Title: Protein content of human A2780 ovarian cancer cells grown as a 2D monolayer [1-220 of 2206]

A2780 is a widely used human ovarian cancer cell line. Here the cells were grown in standard flat two-dimensional culture, attached to plastic, and whole-cell proteins were identified by label-free mass spectrometry. Each protein's amount was estimated from its spectral counts. The study used this monolayer condition as the reference for comparison with three-dimensional spheroids, which are thought to enrich stem-like cancer cells.

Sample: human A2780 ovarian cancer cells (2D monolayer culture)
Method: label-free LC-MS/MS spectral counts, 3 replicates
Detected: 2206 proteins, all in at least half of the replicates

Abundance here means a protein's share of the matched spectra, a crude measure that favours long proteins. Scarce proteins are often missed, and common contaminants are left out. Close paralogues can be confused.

{"gene": "HSPD1", "description": "60 kDa heat shock protein, mitochondrial", "share (%)": 1.1}
{"gene": "ENO1", "description": "phosphopyruvate hydratase", "share (%)": 0.99}
{"gene": "GAPDHS/GAPDH", "description": "Glyceraldehyde-3-phosphate dehydrogenase, testis-specific", "share (%)": 0.87}
{"gene": "PFN1", "description": "Profilin-1", "share (%)": 0.6}
{"gene": "NPM1", "description": "Nucleophosmin", "share (%)": 0.59}
{"gene": "ATP5F1B", "description": "ATP synthase F(1) complex subunit beta, mitochondrial", "share (%)": 0.57}
{"gene": "TUBB4B", "description": "Tubulin beta-4B chain", "share (%)": 0.54}
{"gene": "HSPA5", "description": "Endoplasmic reticulum chaperone BiP", "share (%)": 0.54}
{"gene": "EEF1A1", "description": "Elongation factor 1-alpha 1", "share (%)": 0.53}
{"gene": "PKM", "description": "Pyruvate kinase", "share (%)": 0.52}
{"gene": "VCL", "description": "Vinculin", "share (%)": 0.51}
{"gene": "HSPA9", "description": "Stress-70 protein, mitochondrial", "share (%)": 0.51}
{"gene": "NCL", "description": "Nucleolin", "share (%)": 0.48}
{"gene": "PGK1/PGK2", "description": "Phosphoglycerate kinase 1", "share (%)": 0.44}
{"gene": "EEF2", "description": "Elongation factor 2", "share (%)": 0.41}
{"gene": "ATP5F1A", "description": "ATP synthase F(1) complex subunit alpha, mitochondrial", "share (%)": 0.41}
{"gene": "HSP90AB1/HSP90AB3P", "description": "Heat shock protein HSP 90-beta", "share (%)": 0.4}
{"gene": "TUBA1B/TUBA4A", "description": "Tubulin alpha-1B chain", "share (%)": 0.4}
{"gene": "TPI1", "description": "Triosephosphate isomerase", "share (%)": 0.4}
{"gene": "VCP", "description": "Transitional endoplasmic reticulum ATPase", "share (%)": 0.39}
{"gene": "HNRNPK", "description": "Heterogeneous nuclear ribonucleoprotein K", "share (%)": 0.39}
{"gene": "HSPA8", "description": "Heat shock protein family A (Hsp70) member 8", "share (%)": 0.39}
{"gene": "PPIAL4E/PPIAL4H/PPIAL4C/…", "description": "Peptidyl-prolyl cis-trans isomerase A-like 4E", "share (%)": 0.39}
{"gene": "PDIA3", "description": "Protein disulfide-isomerase A3", "share (%)": 0.38}
{"gene": "HNRNPA1/HNRNPA1L2", "description": "Heterogeneous nuclear ribonucleoprotein A1", "share (%)": 0.36}
{"gene": "SERPINH1", "description": "Serpin H1", "share (%)": 0.34}
{"gene": "HNRNPA2B1", "description": "Heterogeneous nuclear ribonucleoproteins A2/B1", "share (%)": 0.33}
{"gene": "STIP1", "description": "Stress-induced-phosphoprotein 1", "share (%)": 0.31}
{"gene": "RPS12", "description": "Small ribosomal subunit protein eS12", "share (%)": 0.31}
{"gene": "KHSRP", "description": "Far upstream element-binding protein 2", "share (%)": 0.29}
{"gene": "PHGDH", "description": "Phosphoglycerate dehydrogenase", "share (%)": 0.28}
{"gene": "PGAM2/PGAM1/PGAM4", "description": "Phosphoglycerate mutase 2", "share (%)": 0.28}
{"gene": "CFL1", "description": "Cofilin-1", "share (%)": 0.28}
{"gene": "HYOU1", "description": "Hypoxia up-regulated protein 1", "share (%)": 0.28}
{"gene": "HNRNPC", "description": "Heterogeneous nuclear ribonucleoproteins C1/C2", "share (%)": 0.27}
{"gene": "NME2", "description": "Nucleoside diphosphate kinase B", "share (%)": 0.27}
{"gene": "MDH2", "description": "Malate dehydrogenase, mitochondrial", "share (%)": 0.26}
{"gene": "HSPA4", "description": "Heat shock 70 kDa protein 4", "share (%)": 0.26}
{"gene": "TPM4", "description": "Tropomyosin alpha-4 chain", "share (%)": 0.26}
{"gene": "H2BK1/H2BC12/H2BC12L/…", "description": "Histone H2B type 2-K1", "share (%)": 0.26}
{"gene": "CALR", "description": "Calreticulin", "share (%)": 0.25}
{"gene": "HNRNPD", "description": "Heterogeneous nuclear ribonucleoprotein D0", "share (%)": 0.25}
{"gene": "TPM3", "description": "Tropomyosin alpha-3 chain", "share (%)": 0.24}
{"gene": "P4HB", "description": "protein disulfide-isomerase", "share (%)": 0.24}
{"gene": "RPS10/RPS10P5", "description": "Small ribosomal subunit protein eS10", "share (%)": 0.24}
{"gene": "LDHA", "description": "Lactate dehydrogenase A", "share (%)": 0.22}
{"gene": "ERP29", "description": "Endoplasmic reticulum resident protein 29", "share (%)": 0.22}
{"gene": "SYNCRIP", "description": "Heterogeneous nuclear ribonucleoprotein Q", "share (%)": 0.22}
{"gene": "RPLP2", "description": "Large ribosomal subunit protein P2", "share (%)": 0.22}
{"gene": "HSP90B1/HSP90B2P", "description": "Endoplasmin", "share (%)": 0.22}
{"gene": "VDAC1", "description": "Non-selective voltage-gated ion channel VDAC1", "share (%)": 0.22}
{"gene": "RPS7", "description": "Small ribosomal subunit protein eS7", "share (%)": 0.22}
{"gene": "PABPC1", "description": "Polyadenylate-binding protein", "share (%)": 0.22}
{"gene": "MAP4", "description": "Microtubule-associated protein 4", "share (%)": 0.21}
{"gene": "AARS1", "description": "Alanine--tRNA ligase, cytoplasmic", "share (%)": 0.21}
{"gene": "TRIM28", "description": "Transcription intermediary factor 1-beta", "share (%)": 0.21}
{"gene": "PSMC3", "description": "26S proteasome regulatory subunit 6A", "share (%)": 0.21}
{"gene": "ATIC", "description": "Bifunctional purine biosynthesis protein ATIC", "share (%)": 0.2}
{"gene": "PRDX1", "description": "Peroxiredoxin-1", "share (%)": 0.2}
{"gene": "PARK7", "description": "Parkinson disease protein 7", "share (%)": 0.2}
{"gene": "CCT2", "description": "T-complex protein 1 subunit beta", "share (%)": 0.2}
{"gene": "LMNB1", "description": "Lamin-B1", "share (%)": 0.19}
{"gene": "UBA1", "description": "Ubiquitin-like modifier-activating enzyme 1", "share (%)": 0.19}
{"gene": "PTBP1", "description": "Polypyrimidine tract binding protein 1", "share (%)": 0.19}
{"gene": "ACO2", "description": "Aconitate hydratase, mitochondrial", "share (%)": 0.19}
{"gene": "WARS1", "description": "Tryptophanyl-tRNA synthetase", "share (%)": 0.19}
{"gene": "CACYBP", "description": "Calcyclin-binding protein", "share (%)": 0.19}
{"gene": "SHMT2", "description": "Serine hydroxymethyltransferase 2", "share (%)": 0.18}
{"gene": "HSD17B10", "description": "3-hydroxyacyl-CoA dehydrogenase type-2", "share (%)": 0.18}
{"gene": "PSAT1", "description": "Phosphoserine aminotransferase", "share (%)": 0.18}
{"gene": "ANXA5", "description": "Annexin A5", "share (%)": 0.18}
{"gene": "CCT5", "description": "T-complex protein 1 subunit epsilon", "share (%)": 0.18}
{"gene": "GDI2", "description": "Rab GDP dissociation inhibitor beta", "share (%)": 0.18}
{"gene": "FLNA", "description": "Filamin-A", "share (%)": 0.18}
{"gene": "MIF", "description": "Macrophage migration inhibitory factor", "share (%)": 0.18}
{"gene": "PCK1/PCK2", "description": "Phosphoenolpyruvate carboxykinase, cytosolic [GTP]", "share (%)": 0.18}
{"gene": "NES", "description": "Nestin", "share (%)": 0.18}
{"gene": "YWHAE", "description": "14-3-3 protein epsilon", "share (%)": 0.18}
{"gene": "GSTP1", "description": "Glutathione S-transferase P", "share (%)": 0.18}
{"gene": "LDHB", "description": "L-lactate dehydrogenase B chain", "share (%)": 0.18}
{"gene": "EIF5A/EIF5AL1/EIF5A2", "description": "Eukaryotic translation initiation factor 5A-1", "share (%)": 0.18}
{"gene": "ATP5PD", "description": "ATP synthase peripheral stalk subunit d, mitochondrial", "share (%)": 0.17}
{"gene": "RPS17", "description": "Small ribosomal subunit protein eS17", "share (%)": 0.17}
{"gene": "HADHA", "description": "Trifunctional enzyme subunit alpha, mitochondrial", "share (%)": 0.17}
{"gene": "GARS1", "description": "Glycine--tRNA ligase", "share (%)": 0.17}
{"gene": "PHB1", "description": "Prohibitin 1", "share (%)": 0.17}
{"gene": "HSP90AA1/HSP90AA2P/HSP90AA5P/…", "description": "Heat shock protein HSP 90-alpha", "share (%)": 0.17}
{"gene": "PSMC5", "description": "Proteasome 26S subunit, ATPase 5", "share (%)": 0.17}
{"gene": "FUBP1", "description": "Far upstream element-binding protein 1", "share (%)": 0.17}
{"gene": "HSPE1", "description": "10 kDa heat shock protein, mitochondrial", "share (%)": 0.17}
{"gene": "NASP", "description": "Nuclear autoantigenic sperm protein", "share (%)": 0.17}
{"gene": "TUFM", "description": "Elongation factor Tu, mitochondrial", "share (%)": 0.16}
{"gene": "PDIA6", "description": "Protein disulfide-isomerase A6", "share (%)": 0.16}
{"gene": "SFPQ", "description": "Splicing factor, proline- and glutamine-rich", "share (%)": 0.16}
{"gene": "SSB", "description": "Lupus La protein", "share (%)": 0.16}
{"gene": "HNRNPM", "description": "Heterogeneous nuclear ribonucleoprotein M", "share (%)": 0.16}
{"gene": "PRDX6", "description": "Peroxiredoxin-6", "share (%)": 0.16}
{"gene": "CCT7", "description": "T-complex protein 1 subunit eta", "share (%)": 0.16}
{"gene": "RPS21", "description": "Small ribosomal subunit protein eS21", "share (%)": 0.16}
{"gene": "PCBP1", "description": "Poly(rC)-binding protein 1", "share (%)": 0.16}
{"gene": "TUBB8B/TUBB/TUBB1", "description": "Tubulin beta 8B", "share (%)": 0.16}
{"gene": "PSMC6", "description": "26S proteasome regulatory subunit 10B", "share (%)": 0.16}
{"gene": "RSU1", "description": "Ras suppressor protein 1", "share (%)": 0.15}
{"gene": "EIF4A1", "description": "RNA helicase", "share (%)": 0.15}
{"gene": "LAP3", "description": "Cytosol aminopeptidase", "share (%)": 0.15}
{"gene": "RACK1", "description": "Small ribosomal subunit protein RACK1", "share (%)": 0.15}
{"gene": "HMGB1P1/HMGB1", "description": "High mobility group protein B1-like 1", "share (%)": 0.15}
{"gene": "TLN1/TLN2", "description": "Talin-1", "share (%)": 0.15}
{"gene": "HNRNPAB", "description": "Heterogeneous nuclear ribonucleoprotein A/B", "share (%)": 0.15}
{"gene": "NACA", "description": "Nascent polypeptide-associated complex subunit alpha, muscle-specific form", "share (%)": 0.14}
{"gene": "RPSA", "description": "Small ribosomal subunit protein uS2", "share (%)": 0.14}
{"gene": "ILF3", "description": "Interleukin enhancer binding factor 3", "share (%)": 0.14}
{"gene": "FH", "description": "Fumarate hydratase, mitochondrial", "share (%)": 0.14}
{"gene": "AK2", "description": "Adenylate kinase 2, mitochondrial", "share (%)": 0.14}
{"gene": "PPA1", "description": "Inorganic pyrophosphatase", "share (%)": 0.14}
{"gene": "LRRC47", "description": "Leucine-rich repeat-containing protein 47", "share (%)": 0.14}
{"gene": "STOML2", "description": "Stomatin-like protein 2, mitochondrial", "share (%)": 0.14}
{"gene": "PRDX5", "description": "Peroxiredoxin-5, mitochondrial", "share (%)": 0.14}
{"gene": "TKT", "description": "Transketolase", "share (%)": 0.14}
{"gene": "PSMC4", "description": "26S proteasome regulatory subunit 6B", "share (%)": 0.14}
{"gene": "RPS3", "description": "Ribosomal protein S3", "share (%)": 0.14}
{"gene": "HNRNPF", "description": "Heterogeneous nuclear ribonucleoprotein F", "share (%)": 0.14}
{"gene": "UBAP2L", "description": "Ubiquitin-associated protein 2-like", "share (%)": 0.14}
{"gene": "TCP1", "description": "T-complex protein 1 subunit alpha", "share (%)": 0.13}
{"gene": "HGF", "description": "Hepatocyte growth factor", "share (%)": 0.13}
{"gene": "XRCC6", "description": "X-ray repair cross-complementing protein 6", "share (%)": 0.13}
{"gene": "DNM1L", "description": "dynamin GTPase", "share (%)": 0.13}
{"gene": "H4C1", "description": "Histone H4", "share (%)": 0.13}
{"gene": "ETFA", "description": "Electron transfer flavoprotein subunit alpha", "share (%)": 0.13}
{"gene": "PA2G4", "description": "Proliferation-associated protein 2G4", "share (%)": 0.13}
{"gene": "HSPA1A/HSPA1B", "description": "Heat shock 70 kDa protein 1A", "share (%)": 0.13}
{"gene": "SF1", "description": "Splicing factor 1", "share (%)": 0.13}
{"gene": "PSMC2", "description": "26S proteasome regulatory subunit 7", "share (%)": 0.13}
{"gene": "GLO1", "description": "Lactoylglutathione lyase", "share (%)": 0.13}
{"gene": "SOD1", "description": "Superoxide dismutase [Cu-Zn]", "share (%)": 0.13}
{"gene": "PDCD6IP", "description": "Programmed cell death 6-interacting protein", "share (%)": 0.13}
{"gene": "PEBP1", "description": "Phosphatidylethanolamine-binding protein 1", "share (%)": 0.13}
{"gene": "CALM2", "description": "EF-hand calcium-binding domain-containing protein 11", "share (%)": 0.13}
{"gene": "HNRNPU", "description": "Heterogeneous nuclear ribonucleoprotein U", "share (%)": 0.13}
{"gene": "ANXA2P2", "description": "Putative annexin A2-like protein", "share (%)": 0.13}
{"gene": "CNN2", "description": "Calponin", "share (%)": 0.13}
{"gene": "CCT6A/CCT6B", "description": "T-complex protein 1 subunit zeta", "share (%)": 0.13}
{"gene": "GMPS", "description": "GMP synthase [glutamine-hydrolyzing]", "share (%)": 0.13}
{"gene": "PRDX2", "description": "Peroxiredoxin-2", "share (%)": 0.13}
{"gene": "YBX1", "description": "Y-box-binding protein 1", "share (%)": 0.13}
{"gene": "LONP1", "description": "Lon protease homolog, mitochondrial", "share (%)": 0.13}
{"gene": "RPL12", "description": "Large ribosomal subunit protein uL11", "share (%)": 0.13}
{"gene": "UCHL1", "description": "Ubiquitin carboxyl-terminal hydrolase isozyme L1", "share (%)": 0.13}
{"gene": "MATR3", "description": "Matrin-3", "share (%)": 0.13}
{"gene": "ST13/ST13P4/ST13P5", "description": "Hsc70-interacting protein", "share (%)": 0.13}
{"gene": "GOT1", "description": "Aspartate aminotransferase, cytoplasmic", "share (%)": 0.12}
{"gene": "MYL6", "description": "Myosin light polypeptide 6", "share (%)": 0.12}
{"gene": "HSPH1", "description": "Heat shock protein 105 kDa", "share (%)": 0.12}
{"gene": "SNRPD3", "description": "Small nuclear ribonucleoprotein Sm D3", "share (%)": 0.12}
{"gene": "RPS4Y1/RPS4X/RPS4Y2", "description": "Small ribosomal subunit protein eS4, Y isoform 1", "share (%)": 0.12}
{"gene": "SF3B2", "description": "Splicing factor 3B subunit 2", "share (%)": 0.12}
{"gene": "HDGF", "description": "Hepatoma-derived growth factor", "share (%)": 0.12}
{"gene": "RAN", "description": "GTP-binding nuclear protein Ran", "share (%)": 0.12}
{"gene": "SRSF1", "description": "Serine/arginine-rich splicing factor 1", "share (%)": 0.12}
{"gene": "RPS3A", "description": "Ribosomal protein S3A", "share (%)": 0.12}
{"gene": "RUVBL1", "description": "RuvB-like 1", "share (%)": 0.12}
{"gene": "HNRNPH1", "description": "Heterogeneous nuclear ribonucleoprotein H1", "share (%)": 0.12}
{"gene": "CCT3", "description": "T-complex protein 1 subunit gamma", "share (%)": 0.12}
{"gene": "RPL9", "description": "Large ribosomal subunit protein uL6", "share (%)": 0.12}
{"gene": "RNH1", "description": "Ribonuclease/angiogenin inhibitor 1", "share (%)": 0.12}
{"gene": "HNRNPA3", "description": "Heterogeneous nuclear ribonucleoprotein A3", "share (%)": 0.12}
{"gene": "TCEA1", "description": "Transcription elongation factor A1", "share (%)": 0.12}
{"gene": "PHB2", "description": "Prohibitin-2", "share (%)": 0.12}
{"gene": "YWHAZ", "description": "Tyrosine 3-monooxygenase/tryptophan 5-monooxygenase activation protein zeta", "share (%)": 0.12}
{"gene": "H2AC11/H2AC7/H2AC20/…", "description": "Histone H2A type 1", "share (%)": 0.12}
{"gene": "IGF2BP1", "description": "Insulin-like growth factor 2 mRNA-binding protein 1", "share (%)": 0.12}
{"gene": "PPIB", "description": "Peptidyl-prolyl cis-trans isomerase B", "share (%)": 0.11}
{"gene": "HNRNPL", "description": "Heterogeneous nuclear ribonucleoprotein L", "share (%)": 0.11}
{"gene": "DDX3X", "description": "DEAD-box helicase 3 X-linked", "share (%)": 0.11}
{"gene": "RPLP0", "description": "Large ribosomal subunit protein uL10", "share (%)": 0.11}
{"gene": "ATP5PO", "description": "ATP synthase peripheral stalk subunit OSCP, mitochondrial", "share (%)": 0.11}
{"gene": "MYH9/MYH11", "description": "Myosin-9", "share (%)": 0.11}
{"gene": "CCT4", "description": "T-complex protein 1 subunit delta", "share (%)": 0.11}
{"gene": "SNRPD2", "description": "Small nuclear ribonucleoprotein Sm D2", "share (%)": 0.11}
{"gene": "BTF3", "description": "Transcription factor BTF3", "share (%)": 0.11}
{"gene": "DLD", "description": "Dihydrolipoyl dehydrogenase, mitochondrial", "share (%)": 0.11}
{"gene": "MCM4", "description": "DNA replication licensing factor MCM4", "share (%)": 0.11}
{"gene": "GART", "description": "Trifunctional purine biosynthetic protein adenosine-3", "share (%)": 0.11}
{"gene": "PSMA1", "description": "Proteasome subunit alpha type-1", "share (%)": 0.11}
{"gene": "HSPB1", "description": "Heat shock protein beta-1", "share (%)": 0.11}
{"gene": "CKB", "description": "Creatine kinase B-type", "share (%)": 0.11}
{"gene": "WDR1", "description": "WD repeat-containing protein 1", "share (%)": 0.11}
{"gene": "PFDN5", "description": "Prefoldin subunit 5", "share (%)": 0.11}
{"gene": "NONO", "description": "Non-POU domain-containing octamer-binding protein", "share (%)": 0.11}
{"gene": "LGALS1", "description": "Galectin-1", "share (%)": 0.11}
{"gene": "CAP1", "description": "Adenylyl cyclase-associated protein 1", "share (%)": 0.11}
{"gene": "SERBP1", "description": "SERPINE1 mRNA-binding protein 1", "share (%)": 0.11}
{"gene": "PDIA4", "description": "Protein disulfide-isomerase A4", "share (%)": 0.11}
{"gene": "IMPDH2", "description": "Inosine-5'-monophosphate dehydrogenase 2", "share (%)": 0.11}
{"gene": "CLIC1", "description": "Chloride intracellular channel protein 1", "share (%)": 0.11}
{"gene": "PSIP1", "description": "PC4 and SFRS1-interacting protein", "share (%)": 0.11}
{"gene": "PSME1", "description": "Proteasome activator complex subunit 1", "share (%)": 0.1}
{"gene": "LRPPRC", "description": "Leucine-rich PPR motif-containing protein, mitochondrial", "share (%)": 0.1}
{"gene": "UBE2L5/UBE2L3", "description": "Ubiquitin-conjugating enzyme E2 L5", "share (%)": 0.1}
{"gene": "EIF4H", "description": "Eukaryotic translation initiation factor 4H", "share (%)": 0.1}
{"gene": "SPTAN1", "description": "Spectrin alpha chain, non-erythrocytic 1", "share (%)": 0.1}
{"gene": "SNRPA1", "description": "U2 small nuclear ribonucleoprotein A'", "share (%)": 0.1}
{"gene": "BLVRB", "description": "Flavin reductase (NADPH)", "share (%)": 0.1}
{"gene": "GOT2", "description": "Aspartate aminotransferase, mitochondrial", "share (%)": 0.1}
{"gene": "TPR", "description": "Nucleoprotein TPR", "share (%)": 0.1}
{"gene": "PSMC1", "description": "26S proteasome regulatory subunit 4", "share (%)": 0.1}
{"gene": "CLTCL1", "description": "Clathrin heavy chain 2", "share (%)": 0.1}
{"gene": "RCC2", "description": "Protein RCC2", "share (%)": 0.1}
{"gene": "RPL22", "description": "Large ribosomal subunit protein eL22", "share (%)": 0.1}
{"gene": "ENAH/EVL", "description": "Protein enabled homolog", "share (%)": 0.1}
{"gene": "CTTN", "description": "Src substrate cortactin", "share (%)": 0.1}
{"gene": "MTHFD1", "description": "C-1-tetrahydrofolate synthase, cytoplasmic", "share (%)": 0.1}
{"gene": "RPL4", "description": "Large ribosomal subunit protein uL4", "share (%)": 0.1}
{"gene": "CNN3", "description": "Calponin-3", "share (%)": 0.1}
{"gene": "RPS5", "description": "Small ribosomal subunit protein uS7", "share (%)": 0.1}
{"gene": "FKBP4", "description": "Peptidyl-prolyl cis-trans isomerase FKBP4", "share (%)": 0.1}
{"gene": "SF3A1", "description": "Splicing factor 3A subunit 1", "share (%)": 0.098}
{"gene": "RAD23B", "description": "UV excision repair protein RAD23 homolog B", "share (%)": 0.097}
{"gene": "TMPO", "description": "Lamina-associated polypeptide 2, isoform alpha", "share (%)": 0.097}
{"gene": "PLIN3", "description": "Perilipin-3", "share (%)": 0.096}

The top of the list is the expected core of a proliferating cell line. Glycolytic enzymes (ENO1, GAPDH, PKM, PGK1, TPI1, LDHA) appear alongside chaperones such as HSPD1, HSPA5, HSPA9, HSP90AB1 and HSPA8, and ER folding enzymes such as PDIA3, P4HB and CALR. Nucleolar and RNA-binding proteins (NPM1, NCL, several hnRNPs) and translation factors are also prominent. Values are each protein's share of all spectra in the sample, not absolute amounts. Spectral counting favours large, abundant proteins, and where peptides are shared between related family members the protein named may not be the one actually present.